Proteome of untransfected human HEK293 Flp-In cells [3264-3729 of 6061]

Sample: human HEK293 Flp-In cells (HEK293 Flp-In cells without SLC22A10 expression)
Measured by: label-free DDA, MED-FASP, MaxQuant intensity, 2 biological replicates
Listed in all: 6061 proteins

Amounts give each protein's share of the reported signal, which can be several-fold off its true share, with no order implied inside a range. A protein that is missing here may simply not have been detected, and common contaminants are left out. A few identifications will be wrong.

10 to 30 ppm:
AAR2 – Protein AAR2 homolog
ABHD12 – Lysophosphatidylserine lipase ABHD12
ACADS – Short-chain specific acyl-CoA dehydrogenase, mitochondrial
ACP6 – Lysophosphatidic acid phosphatase type 6
ACTR10 – Actin-related protein 10
ADD2 – Beta-adducin
AGPAT5 – 1-acyl-sn-glycerol-3-phosphate acyltransferase epsilon
AGTRAP – Type-1 angiotensin II receptor-associated protein
AKT2 – RAC-beta serine/threonine-protein kinase
ALDH16A1 – Aldehyde dehydrogenase family 16 member A1
ALG10/ALG10B – Dol-P-Glc:Glc(2)Man(9)GlcNAc(2)-PP-Dol alpha-1,2-glucosyltransferase
AMPD2 – AMP deaminase 2
ANKRD11 – Ankyrin repeat domain-containing protein 11
ANO10 – Anoctamin-10
APOL2 – Apolipoprotein L2
APOOL – MICOS complex subunit MIC27
APP – Amyloid-beta precursor protein
ARHGAP5 – Rho GTPase-activating protein 5
ARID4B – AT-rich interactive domain-containing protein 4B
ARIH1 – E3 ubiquitin-protein ligase ARIH1
ARPC5L – Actin-related protein 2/3 complex subunit 5-like protein
ARRB2 – Beta-arrestin-2
ASF1A – Histone chaperone ASF1A
ASPSCR1 – Tether containing UBX domain for GLUT4
ATG7 – Ubiquitin-like modifier-activating enzyme ATG7
ATOX1 – Copper transport protein ATOX1
ATP6V1D – V-type proton ATPase subunit D
ATP6V1F – V-type proton ATPase subunit F
B3GALT6 – Beta-1,3-galactosyltransferase 6
BAIAP2 – BAR/IMD domain-containing adapter protein 2
BAK1 – Bcl-2 homologous antagonist/killer
BLOC1S2 – Biogenesis of lysosome-related organelles complex 1 subunit 2
BTAF1 – TATA-binding protein-associated factor 172
C2CD5 – C2 domain-containing protein 5
C8orf33 – UPF0488 protein C8orf33
C8orf82 – UPF0598 protein C8orf82
CADM4 – Cell adhesion molecule 4
CAMK1 – Calcium/calmodulin-dependent protein kinase type 1
CAMK2G – Calcium/calmodulin-dependent protein kinase type II subunit gamma
CAND2 – Cullin-associated NEDD8-dissociated protein 2
CASC3 – Protein CASC3
CAVIN1 – Caveolae-associated protein 1
CBLL1 – E3 ubiquitin-protein ligase Hakai
CBX4 – E3 SUMO-protein ligase CBX4
CC2D1A – Coiled-coil and C2 domain-containing protein 1A
CCDC127 – Coiled-coil domain-containing protein 127
CCNB1 – G2/mitotic-specific cyclin-B1
CCNY – Cyclin-Y
CD46 – Membrane cofactor protein
CD55 – Complement decay-accelerating factor
CDC123 – Translation initiation factor eIF2 assembly protein
CDCA5 – Sororin
CDK13 – Cyclin-dependent kinase 13
CDK16 – Cyclin-dependent kinase 16
CEP170 – Centrosomal protein of 170 kDa
CERS1 – Ceramide synthase 1
CGGBP1 – CGG triplet repeat-binding protein 1
CHCHD1 – Small ribosomal subunit protein mS37
CHD7 – Chromodomain-helicase-DNA-binding protein 7
CHD8 – Chromodomain-helicase-DNA-binding protein 8
CHTF18 – Chromosome transmission fidelity protein 18 homolog
COA4 – Cytochrome c oxidase assembly factor 4 homolog, mitochondrial
COG6 – Conserved oligomeric Golgi complex subunit 6
COL4A1 – Collagen alpha-1(IV) chain
COQ3 – Ubiquinone biosynthesis O-methyltransferase, mitochondrial
CRELD2 – Protein disulfide isomerase CRELD2
CSNK1G3 – Casein kinase I isoform gamma-3
CTDSPL2 – CTD small phosphatase-like protein 2
CTNNAL1 – Alpha-catulin
CTSA – Lysosomal protective protein
CUL5 – Cullin-5
CWF19L2 – CWF19-like protein 2
CXXC1 – CXXC-type zinc finger protein 1
CYB561D2 – Transmembrane reductase CYB561D2
CYP2S1 – Cytochrome P450 2S1
DCP1A – mRNA-decapping enzyme 1A
DCPS – m7GpppX diphosphatase
DCTN4 – Dynactin subunit 4
DCUN1D1 – DCN1-like protein 1
DCUN1D5 – DCN1-like protein 5
DDI2 – Protein DDI1 homolog 2
DERL2 – Derlin-2
DHFR – Dihydrofolate reductase
DNAJC1 – DnaJ homolog subfamily C member 1
DNPEP – Aspartyl aminopeptidase
DNTTIP1 – Deoxynucleotidyltransferase terminal-interacting protein 1
DOLPP1 – Dolichyldiphosphatase 1
DR1 – Protein Dr1
DRAP1 – Dr1-associated corepressor
DTNA – Dystrobrevin alpha
DVL2 – Segment polarity protein dishevelled homolog DVL-2
EEFSEC – Selenocysteine-specific elongation factor
EFL1 – Elongation factor-like GTPase 1
EFNB1 – Ephrin-B1
EGLN1 – Egl nine homolog 1
EI24 – Etoposide-induced protein 2.4 homolog
EIF1B – Eukaryotic translation initiation factor 1b
EIF4E2 – Eukaryotic translation initiation factor 4E type 2
EIF4EBP1 – Eukaryotic translation initiation factor 4E-binding protein 1
ELOF1 – Transcription elongation factor 1 homolog
ELP2 – Elongator complex protein 2
EMC6 – ER membrane protein complex subunit 6
ENPP1 – Ectonucleotide pyrophosphatase/phosphodiesterase family member 1
EXOC2 – Exocyst complex component 2
EXOC7 – Exocyst complex component 7
EXOC8 – Exocyst complex component 8
FADS1 – Acyl-CoA (8-3)-desaturase
FAM210A – Protein FAM210A
FAM241B – Protein FAM241B
FAM50A – Protein FAM50A
FARP1 – FERM, ARHGEF and pleckstrin domain-containing protein 1
FIBP – Acidic fibroblast growth factor intracellular-binding protein
FKBP9 – Peptidyl-prolyl cis-trans isomerase FKBP9
FOXK2 – Forkhead box protein K2
FSAF1 – 40S small subunit processome assembly factor 1
FYN – Tyrosine-protein kinase Fyn
GATC – Glutamyl-tRNA(Gln) amidotransferase subunit C, mitochondrial
GBE1 – 1,4-alpha-glucan-branching enzyme
GCA – Grancalcin
GCAT – 2-amino-3-ketobutyrate coenzyme A ligase, mitochondrial
GCC2 – GRIP and coiled-coil domain-containing protein 2
GCLM – Glutamate--cysteine ligase regulatory subunit
GEMIN7 – Gem-associated protein 7
GGA2 – ADP-ribosylation factor-binding protein GGA2
GLE1 – mRNA export factor GLE1
GLMN – Glomulin
GM2A – Ganglioside GM2 activator
GMPPA – Mannose-1-phosphate guanylyltransferase regulatory subunit alpha
GMPPB – Mannose-1-phosphate guanylyltransferase catalytic subunit beta
GNAQ – Guanine nucleotide-binding protein G(q) subunit alpha
GPAA1 – GPI-anchor transamidase component GPAA1
GPALPP1 – GPALPP motifs-containing protein 1
GPC4 – Glypican-4
GPX8 – Probable glutathione peroxidase 8
GRK6 – G protein-coupled receptor kinase 6
HDHD3 – Haloacid dehalogenase-like hydrolase domain-containing protein 3
HGH1 – Protein HGH1 homolog
HIP1 – Huntingtin-interacting protein 1
HIRIP3 – HIRA-interacting protein 3
HMGN5 – High mobility group nucleosome-binding domain-containing protein 5
HNRNPCL4/HNRNPCL1/HNRNPCL3/… – Heterogeneous nuclear ribonucleoprotein C-like 4
HSD17B8 – (3R)-3-hydroxyacyl-CoA dehydrogenase
HTATIP2 – Protein HTATIP2
HTT – Huntingtin
IFT25 – Intraflagellar transport protein 25 homolog
IFT27 – Intraflagellar transport protein 27 homolog
IGF1R – Insulin-like growth factor 1 receptor
IMPDH1 – Inosine-5'-monophosphate dehydrogenase 1
ING5 – Inhibitor of growth protein 5
INTS13 – Integrator complex subunit 13
INTS14 – Integrator complex subunit 14
INTS7 – Integrator complex subunit 7
ITGA5 – Integrin alpha-5
ITPR1 – Inositol 1,4,5-trisphosphate-gated calcium channel ITPR1
KAT8 – Histone acetyltransferase KAT8
KDM5C – Lysine-specific demethylase 5C
KIAA0319L – Dyslexia-associated protein KIAA0319-like protein
KLC2 – Kinesin light chain 2
KMT2B – Histone-lysine N-methyltransferase 2B
L3MBTL3 – Lethal(3)malignant brain tumor-like protein 3
LAMA1 – Laminin subunit alpha-1
LAMTOR2 – Ragulator complex protein LAMTOR2
LAMTOR5 – Ragulator complex protein LAMTOR5
LANCL2 – LanC-like protein 2
LARP4 – La-related protein 4
LIN7A – Protein lin-7 homolog A
LMAN2L – VIP36-like protein
LONP2 – Lon protease homolog 2, peroxisomal
LSM1 – U6 snRNA-associated Sm-like protein LSm1
LSM12 – Protein LSM12
LYRM2 – LYR motif-containing protein 2
MAD1L1 – Mitotic spindle assembly checkpoint protein MAD1
MAN1A1 – Mannosyl-oligosaccharide 1,2-alpha-mannosidase IA
MAP7 – Ensconsin
MARCHF5 – E3 ubiquitin-protein ligase MARCHF5
MARK2 – Serine/threonine-protein kinase MARK2
MARS2 – Methionine--tRNA ligase, mitochondrial
MCAM – Cell surface glycoprotein MUC18
METTL1 – tRNA (guanine-N(7)-)-methyltransferase
METTL17 – Ribosome assembly protein METTL17, mitochondrial
METTL3 – N(6)-adenosine-methyltransferase catalytic subunit METTL3
MIEF1 – Mitochondrial ribosome and complex I assembly factor AltMIEF1
MIEN1 – Migration and invasion enhancer 1
MLF2 – Myeloid leukemia factor 2
MLYCD – Malonyl-CoA decarboxylase, mitochondrial
MPRIP – Myosin phosphatase Rho-interacting protein
MRGBP – MRG/MORF4L-binding protein
MRPL21 – Large ribosomal subunit protein bL21m
MRPS18C – Small ribosomal subunit protein bS18m
MT-CO3 – Cytochrome c oxidase subunit 3
MTA3 – Metastasis-associated protein MTA3
MZT2B – Mitotic-spindle organizing protein 2B
NAGK – N-acetyl-D-glucosamine kinase
NCAPD3 – Condensin-2 complex subunit D3
NDRG3 – Protein NDRG3
NDUFAF1 – Complex I intermediate-associated protein 30, mitochondrial
NDUFAF7 – Protein arginine methyltransferase NDUFAF7, mitochondrial
NEDD1 – Protein NEDD1
NELFCD – Negative elongation factor C/D
NELFE – Negative elongation factor E
NEMP1 – Nuclear envelope integral membrane protein 1
NFIA – Nuclear factor 1 A-type
NID2 – Nidogen-2
NIF3L1 – NIF3-like protein 1
NISCH – Nischarin
NIT1 – Deaminated glutathione amidase
NT5C3A – Cytosolic 5'-nucleotidase 3A
NTHL1 – Endonuclease III-like protein 1
NTMT1 – N-terminal Xaa-Pro-Lys N-methyltransferase 1
NXN – Nucleoredoxin
NXT1 – NTF2-related export protein 1
ORC5 – Origin recognition complex subunit 5
ORMDL3 – ORM1-like protein 3
OSBPL11 – Oxysterol-binding protein-related protein 11
OSBPL1A – Oxysterol-binding protein-related protein 1
OSGEP – tRNA N6-adenosine threonylcarbamoyltransferase
PAAF1 – Proteasomal ATPase-associated factor 1
PALS1 – Protein PALS1
PARP2 – Poly [ADP-ribose] polymerase 2
PCCB – Propionyl-CoA carboxylase beta chain, mitochondrial
PDCL3 – Phosducin-like protein 3
PDE4DIP – Phosphodiesterase 4D interacting protein
PDIA5 – Protein disulfide-isomerase A5
PDK1 – [Pyruvate dehydrogenase (acetyl-transferring)] kinase isozyme 1, mitochondrial
PEA15 – Astrocytic phosphoprotein PEA-15
PEX6 – Peroxisomal ATPase PEX6
PHAX – Phosphorylated adapter RNA export protein
PIGT – GPI-anchor transamidase component PIGT
PIP4K2C – Phosphatidylinositol 5-phosphate 4-kinase type-2 gamma
PIP4P1 – Type 1 phosphatidylinositol 4,5-bisphosphate 4-phosphatase
PKMYT1 – Membrane-associated tyrosine- and threonine-specific cdc2-inhibitory kinase
PLCG1 – 1-phosphatidylinositol 4,5-bisphosphate phosphodiesterase gamma-1
PLEKHA7 – Pleckstrin homology domain-containing family A member 7
PLIN3 – Perilipin-3
PMVK – Phosphomevalonate kinase
PNKP – Bifunctional polynucleotide phosphatase/kinase
POLR1D – DNA-directed RNA polymerases I and III subunit RPAC2
POLR1F – DNA-directed RNA polymerase I subunit RPA43
POMK – Protein O-mannose kinase
PPFIA1 – Liprin-alpha-1
PPP1R14B/LIMK2 – Protein phosphatase 1 regulatory subunit 14B
PPP1R9A – Neurabin-1
PPP2R5E – Serine/threonine-protein phosphatase 2A 56 kDa regulatory subunit epsilon isoform
PPP3CA – Protein phosphatase 3 catalytic subunit alpha
PPP3R1 – Calcineurin subunit B type 1
PPP6R1 – Serine/threonine-protein phosphatase 6 regulatory subunit 1
PRCP – Lysosomal Pro-X carboxypeptidase
PREPL – Prolyl endopeptidase-like
PRKAB1 – 5'-AMP-activated protein kinase subunit beta-1
PRKAR2B – cAMP-dependent protein kinase type II-beta regulatory subunit
PRKCI – Protein kinase C iota type
PROCR – Endothelial protein C receptor
PRORP – Mitochondrial ribonuclease P catalytic subunit
PRR12 – Proline-rich protein 12
PTDSS2 – Phosphatidylserine synthase 2
PTPMT1 – Phosphatidylglycerophosphatase and protein-tyrosine phosphatase 1
PTPRF – Receptor-type tyrosine-protein phosphatase F
PTPRK – Receptor-type tyrosine-protein phosphatase kappa
PVR – Poliovirus receptor
PXMP2 – Peroxisomal membrane protein 2
QDPR – Dihydropteridine reductase
QRICH1 – Transcriptional regulator QRICH1
QRSL1 – Glutamyl-tRNA(Gln) amidotransferase subunit A, mitochondrial
QTRT1 – Queuine tRNA-ribosyltransferase catalytic subunit 1
RAB2B – Ras-related protein Rab-2B
RAB3GAP1 – Rab3 GTPase-activating protein catalytic subunit
RABL3 – Rab-like protein 3
RAC3 – Ras-related C3 botulinum toxin substrate 3
RAD18 – E3 ubiquitin-protein ligase RAD18
RBBP9 – Serine hydrolase RBBP9
RBM5 – RNA-binding protein 5
RBP7 – Retinoid-binding protein 7
RDH13 – Retinol dehydrogenase 13
RECQL5 – ATP-dependent DNA helicase Q5
REEP4 – Receptor expression-enhancing protein 4
RELA – Transcription factor p65
REPS1 – RalBP1-associated Eps domain-containing protein 1
RETSAT – All-trans-retinol 13,14-reductase
REXO2 – Oligoribonuclease, mitochondrial
RFT1 – Man(5)GlcNAc(2)-PP-dolichol translocation protein RFT1
RINT1 – RAD50-interacting protein 1
RNASEH2B – Ribonuclease H2 subunit B
RNF126 – E3 ubiquitin-protein ligase RNF126
RPAP1 – RNA polymerase II-associated protein 1
RPP40 – Ribonuclease P protein subunit p40
RPS6KB1 – Ribosomal protein S6 kinase beta-1
RRAGA/RRAGB – Ras-related GTP-binding protein A
RRAGC/RRAGD – Ras-related GTP-binding protein C
RSRC2 – Arginine/serine-rich coiled-coil protein 2
RTL8C/RTL8A/RTL8B – Retrotransposon Gag-like protein 8C
SAMD4B – Protein Smaug homolog 2
SCRN2 – Secernin-2
SDE2 – Splicing regulator SDE2
SDF2 – Stromal cell-derived factor 2
SDR39U1 – Epimerase family protein SDR39U1
SEC16A – Protein transport protein Sec16A
SELENBP1 – Methanethiol oxidase
SELENOS – Selenoprotein S
SGF29 – SAGA-associated factor 29
SGPP1 – Sphingosine-1-phosphate phosphatase 1
SGSH – N-sulphoglucosamine sulphohydrolase
SHOC2 – Leucine-rich repeat protein SHOC-2
SHPRH – E3 ubiquitin-protein ligase SHPRH
SIX1 – Homeobox protein SIX1
SLC25A21 – Mitochondrial 2-oxodicarboxylate carrier
SLC38A1 – Sodium-coupled neutral amino acid symporter 1
SLC6A15 – Sodium-dependent neutral amino acid transporter B(0)AT2
SLU7 – Pre-mRNA-splicing factor SLU7
SLX9 – Ribosome biogenesis protein SLX9 homolog
SMARCAD1 – SWI/SNF-related matrix-associated actin-dependent regulator of chromatin subfamily A containing DEAD/H box 1
SNAPIN – SNARE-associated protein Snapin
SNX3 – Sorting nexin-3
SPC24 – Kinetochore protein Spc24
SQLE – Squalene monooxygenase
SQOR – Sulfide:quinone oxidoreductase, mitochondrial
SQSTM1 – Sequestosome-1
STAM – Signal transducing adapter molecule 1
STAT3 – Signal transducer and activator of transcription 3
STEAP3 – Metalloreductase STEAP3
STK11IP – Serine/threonine-protein kinase 11-interacting protein
STK24 – Serine/threonine-protein kinase 24
STRN3 – Striatin-3
STRN4 – Striatin-4
STX17 – Syntaxin-17
STX6 – Syntaxin-6
SUN1 – SUN domain-containing protein 1
SYF2 – Pre-mRNA-splicing factor SYF2
TAF10 – Transcription initiation factor TFIID subunit 10
TAF5 – Transcription initiation factor TFIID subunit 5
TAF6 – Transcription initiation factor TFIID subunit 6
TAF8 – Transcription initiation factor TFIID subunit 8
TAPBP – Tapasin
TBC1D4 – TBC1 domain family member 4
TBC1D5 – TBC1 domain family member 5
TEFM – Transcription elongation factor, mitochondrial
THYN1 – Thymocyte nuclear protein 1
TIMELESS – Protein timeless homolog
TM9SF1 – Transmembrane 9 superfamily member 1
TMBIM6 – Bax inhibitor 1
TMEM115 – Transmembrane protein 115
TMEM14C – Transmembrane protein 14C
TMEM209 – Transmembrane protein 209
TMEM38B – Trimeric intracellular cation channel type B
TMEM41A – Transmembrane protein 41A
TMEM9 – Proton-transporting V-type ATPase complex assembly regulator TMEM9
TMX2 – Thioredoxin-related transmembrane protein 2
TNFRSF10B – Tumor necrosis factor receptor superfamily member 10B
TONSL – Tonsoku-like protein
TOP3A – DNA topoisomerase 3-alpha
TOR1A – Torsin-1A
TRAM1 – Translocating chain-associated membrane protein 1
TRIP6 – Thyroid receptor-interacting protein 6
TRMT5 – tRNA (guanine(37)-N(1))-methyltransferase
TRNT1 – CCA tRNA nucleotidyltransferase 1, mitochondrial
TSPAN3 – Tetraspanin-3
TSPAN6 – Tetraspanin-6
TTC13 – Tetratricopeptide repeat protein 13
TTC4 – Tetratricopeptide repeat protein 4
TTC7B – Tetratricopeptide repeat protein 7B
TUBB4A – Tubulin beta-4A chain
TUBGCP3 – Gamma-tubulin complex component 3
TXNDC9 – Thioredoxin domain-containing protein 9
UBE2E2/UBE2E1 – Ubiquitin-conjugating enzyme E2 E2
UBE2Z – Ubiquitin-conjugating enzyme E2 Z
UBFD1 – Ubiquitin domain-containing protein UBFD1
UBLCP1 – Ubiquitin-like domain-containing CTD phosphatase 1
UBR7 – Putative E3 ubiquitin-protein ligase UBR7
UCK2 – Uridine-cytidine kinase 2
UQCC1 – Ubiquinol-cytochrome c reductase complex assembly factor 1
UQCC6 – Ubiquinol-cytochrome c reductase complex assembly factor 6
URI1 – Unconventional prefoldin RPB5 interactor 1
USP15 – Ubiquitin carboxyl-terminal hydrolase 15
USP19 – Ubiquitin carboxyl-terminal hydrolase 19
VAMP7 – Vesicle-associated membrane protein 7
VASP – Vasodilator-stimulated phosphoprotein
VEZF1 – Vascular endothelial zinc finger 1
VMA21 – Vacuolar ATPase assembly integral membrane protein VMA21
VPS28 – Vacuolar protein sorting-associated protein 28 homolog
VPS51 – Vacuolar protein sorting-associated protein 51 homolog
WAC – WW domain-containing adapter protein with coiled-coil
WASHC2A/WASHC2C – WASH complex subunit 2A
WASHC5 – WASH complex subunit 5
WDR26 – WD repeat-containing protein 26
WDR44 – WD repeat-containing protein 44
WDR55 – WD repeat-containing protein 55
YEATS4 – YEATS domain-containing protein 4
YIPF5 – Protein YIPF5
ZC3HC1 – Zinc finger C3HC-type protein 1
ZCCHC9 – Zinc finger CCHC domain-containing protein 9
ZFP91 – E3 ubiquitin-protein ligase ZFP91
ZFPL1 – Zinc finger protein-like 1
ZNF280C – Zinc finger protein 280C
ZNF292 – Zinc finger protein 292
ZNF384 – Zinc finger protein 384
ZNF428 – Zinc finger protein 428
ZNF451 – E3 SUMO-protein ligase ZNF451
ZNF512B – Zinc finger protein 512B
ZNF579 – Zinc finger protein 579
ZNF592 – Zinc finger protein 592
ZNF687 – Zinc finger protein 687

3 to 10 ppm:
ARMT1 – Damage-control phosphatase ARMT1
ATF7IP – Activating transcription factor 7-interacting protein 1
BUD13 – BUD13 homolog
CCDC97 – Coiled-coil domain-containing protein 97
CDK7 – Cyclin-dependent kinase 7
CNOT11 – CCR4-NOT transcription complex subunit 11
COG5 – Conserved oligomeric Golgi complex subunit 5
COMMD8 – COMM domain-containing protein 8
COX17 – Cytochrome c oxidase copper chaperone
CTH – Cystathionine gamma-lyase
DHRS3 – Short-chain dehydrogenase/reductase 3
DHX40 – Probable ATP-dependent RNA helicase DHX40
DIP2B – Disco-interacting protein 2 homolog B
DLG3 – Disks large homolog 3
DMD – Dystrophin
DNAH3 – Dynein axonemal heavy chain 3
DSC2 – Desmocollin-2
ECD – Protein ecdysoneless homolog
EPC2 – Enhancer of polycomb homolog 2
FAM91A1 – Protein FAM91A1
FLVCR1 – Choline/ethanolamine transporter FLVCR1
FNBP4 – Formin-binding protein 4
FNTA – Protein farnesyltransferase/geranylgeranyltransferase type-1 subunit alpha
GINS3 – DNA replication complex GINS protein PSF3
HERC4 – Probable E3 ubiquitin-protein ligase HERC4
HOXA13/HOXC13 – Homeobox protein Hox-A13
IGBP1 – Immunoglobulin-binding protein 1
INTS5 – Integrator complex subunit 5
ISCA1 – Iron-sulfur cluster assembly 1 homolog, mitochondrial
JMJD6 – Bifunctional arginine demethylase and lysyl-hydroxylase JMJD6
KDM1B – Lysine-specific histone demethylase 2
KIF14 – Kinesin-like protein KIF14
LACTB – Serine beta-lactamase-like protein LACTB, mitochondrial
MFN2 – Mitofusin-2
MKRN2 – E3 ubiquitin-protein ligase makorin-2
MPP2 – MAGUK p55 subfamily member 2
MRPL55 – Large ribosomal subunit protein mL55
NCDN – Neurochondrin
NRBP1 – Nuclear receptor-binding protein
NSMCE2 – E3 SUMO-protein ligase NSE2
NUDT1 – Oxidized purine nucleoside triphosphate hydrolase
POLR3B – DNA-directed RNA polymerase III subunit RPC2
POMGNT2 – Protein O-linked-mannose beta-1,4-N-acetylglucosaminyltransferase 2
PRDM11 – PR domain-containing protein 11
PSME4 – Proteasome activator complex subunit 4
RBM6 – RNA-binding protein 6
RGS10 – Regulator of G-protein signaling 10
ROCK2 – Rho-associated protein kinase 2
RTF1 – RNA polymerase-associated protein RTF1 homolog
SCYL2 – SCY1-like protein 2
SEC24B – Protein transport protein Sec24B
SFXN3 – Sideroflexin-3
SIRT5 – NAD-dependent protein deacylase sirtuin-5, mitochondrial
SRPK2 – SRSF protein kinase 2
SUV39H1 – Histone-lysine N-methyltransferase SUV39H1
TCF25 – Ribosome quality control complex subunit TCF25
TMEM263 – Transmembrane protein 263
TOLLIP – Toll-interacting protein
TRIAP1 – TP53-regulated inhibitor of apoptosis 1
TSPO – Translocator protein
UBA5 – Ubiquitin-like modifier-activating enzyme 5
UBE2T – Ubiquitin-conjugating enzyme E2 T
VPS33A – Vacuolar protein sorting-associated protein 33A
WASHC4 – WASH complex subunit 4
YKT6 – Synaptobrevin homolog YKT6
ZNF740 – Zinc finger protein 740